Bacteroides thetaiotaomicron BT_1526 – Inositol-3-phosphate synthase 1

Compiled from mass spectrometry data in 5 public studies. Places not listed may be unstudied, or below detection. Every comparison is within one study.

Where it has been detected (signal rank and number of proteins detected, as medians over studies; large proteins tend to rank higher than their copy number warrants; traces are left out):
cultured cells	no. 130 of 1900 (4 studies, 14 to 430)
cultured cells (Bacteroides thetaiotaomicron with Agathobacter rectalis)	no. 180 of 2000 (1 study)

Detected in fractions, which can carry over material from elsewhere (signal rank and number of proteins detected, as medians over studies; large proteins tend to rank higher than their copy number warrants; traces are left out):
cultured cells, membranes	no. 590 of 3200 (1 study)

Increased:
soy protein vs glucose as sole carbon source, in Bacteroides thetaiotaomicron VPI-5482 cultures in minimal medium: 1.8× (n=3)

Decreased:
BT1221 (G6PDH) deletion vs wild type, in whole cells of Bacteroides thetaiotaomicron VPI-5482: 1.8× (n=6)
rokA (glucokinase) deletion vs wild type, in whole cells of Bacteroides thetaiotaomicron VPI-5482: 1.8× (n=5)